== Metabolites in LB culture supernatant of wild-type Escherichia coli BW25113 at OD600 1.0 ==

Wild-type E. coli BW25113, the parent strain of the Keio single-gene deletion collection, was grown in LB medium to an OD600 of 1.0. The cell-free culture supernatant was then profiled by GC-TOF mass spectrometry. LB is made from tryptone and yeast extract, so the supernatant holds both what remains of the medium and what the bacteria have released.

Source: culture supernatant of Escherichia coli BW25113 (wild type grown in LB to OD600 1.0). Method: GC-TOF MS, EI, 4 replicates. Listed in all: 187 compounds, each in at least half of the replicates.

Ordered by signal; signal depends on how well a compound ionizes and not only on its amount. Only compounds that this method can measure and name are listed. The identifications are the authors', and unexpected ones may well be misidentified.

Rank	Compound
1	Leucine
2	Pyroglutamic acid
3	Alanine
4	Valine
5	Isoleucine
6	Phenylalanine
7	Tryptophan
8	Glutamic acid
9	Trehalose
10	Proline
11	Tyrosine
12	Lysine
13	Methionine
14	Glycine
15	Phosphate
16	Threonine
17	Ornithine
18	Histidine
19	Asparagine
20	Ethanolamine
21	Aspartic acid
22	GABA
23	Succinic acid
24	Methionine sulfoxide
25	Hypoxanthine
26	Oleic acid
27	Stearic acid
28	Gly-Pro
29	Fumaric acid
30	2-Methylglyceric acid
31	N-Carbamoylaspartic acid
32	Spermine
33	N-Acetylputrescine
34	Glycerol
35	Citric acid
36	Putrescine
37	N-Methylalanine
38	myo-Inositol
39	Deoxypentitol
40	Uracil
41	Glucose
42	Spermidine
43	Galactinol
44	Nicotinic acid
45	Myristic acid
46	Citrulline
47	Ala-Ala
48	2-Oxobutanoic acid
49	Lyxitol
50	Cellobiose
51	Glyceric acid
52	Lauric acid
53	3-Hydroxypropionic acid
54	Pipecolic acid
55	Diglycerol
56	Nicotinamide
57	2-Ketoisocaproic acid
58	Urea
59	Malic acid
60	Glycyl-Tyrosine
61	CMP
62	TMP
63	Homoserine
64	2-Pyrrolidinone
65	4-Aminobutyric acid
66	Pyrophosphate
67	Phenylethylamine
68	Isorhamnose
69	6-Deoxyglucose
70	Palmitic acid
71	Glycolic acid
72	Cysteinylglycine
73	Lactic acid
74	Cystathionine
75	Cysteine
76	Heptadecanoic acid
77	Xanthine
78	2-Hydroxyglutaric acid
79	Palmitoleic acid
80	Ribitol
81	Pelargonic acid
82	N-Acetylhexosamine
83	Sorbitol
84	Shikimic acid
85	Aminomalonic acid
86	3,6-Anhydrogalactose
87	2,3-Butanediol
88	Benzoic acid
89	2-Hydroxybutyric acid
90	Ribose
91	N-Acetylglutamic acid
92	Isothreonic acid
93	Pentadecanoic acid
94	Guanine
95	Glycerol 3-galactoside
96	Levoglucosan
97	Orotic acid
98	beta-Sitosterol
99	3-Hydroxybutyric acid
100	2-Deoxytetronic acid
101	Sucrose
102	Serine
103	MG 16:0
104	Pseudouridine
105	Glucose 1-phosphate
106	Norvaline
107	Glutamine
108	3-Phosphoglyceric acid
109	Parabanic acid
110	Saccharopine
111	5-Hydroxymethyl-2-furoic acid
112	Erythritol
113	Tagatose
114	Homocystine
115	Maleic acid
116	beta-Alanine
117	Hydroxycarbamic acid
118	2,5-Dihydroxypyrazine
119	Behenic acid
120	Ribonic acid
121	Pantothenic acid
122	Fructose
123	Arachidic acid
124	Guanidinosuccinic acid
125	Acetophenone
126	Phenylpyruvic acid
127	N-Acetylaspartic acid
128	4-Aminobenzoic acid
129	Adenine
130	Xylitol
131	N-Carbamoylglutamic acid
132	Thymine
133	Trehalose 6-phosphate
134	Pyruvic acid
135	Octadecanol
136	N-Acetylornithine
137	Benzylamine
138	4-Hydroxybutyric acid
139	Oxalic acid
140	Citramalic acid
141	Threitol
142	Raffinose
143	2-Aminoadipic acid
144	3-Hydroxy-3-methylglutaric acid
145	Hexitol
146	Adenosine
147	Lactose
148	5-Aminovaleric acid
149	Inosine monophosphate
150	UMP
151	Isomaltose
152	UDP-glucuronic acid
153	Phenylacetic acid
154	2-Oxoglutaric acid
155	Xylose
156	Glycerol 3-phosphate
157	Kynurenine
158	Inosine
159	Threonic acid
160	Xanthosine
161	Mannose 6-phosphate
162	Guanosine
163	Galactose
164	2-Isopropylmalic acid
165	Glucose 6-phosphate
166	Bisphosphoglyceric acid
167	UDP-N-acetylglucosamine
168	Pyridoxal 5'-phosphate
169	Mannose
170	Enolpyruvic acid
171	AMP
172	Ribose 5-phosphate
173	Glutathione
174	Phosphoethanolamine
175	Cytosine
176	Hexose 6-phosphate
177	Methylmaleic acid
178	Phosphoenolpyruvic acid
179	Uridine
180	Maltotriose
181	Gluconic acid
182	Fructose 6-phosphate
183	Alloxanic acid
184	Glutaric acid
185	5'-Methylthioadenosine
186	3'-AMP
187	Fructose 1,6-bisphosphate

Free amino acids lead the list, especially leucine, alanine, valine, isoleucine and phenylalanine. Most of these come from the peptone and yeast extract of LB rather than from bacterial secretion. Pyroglutamic acid can form from glutamine and glutamate during sample derivatization, so part of its signal may be artefactual.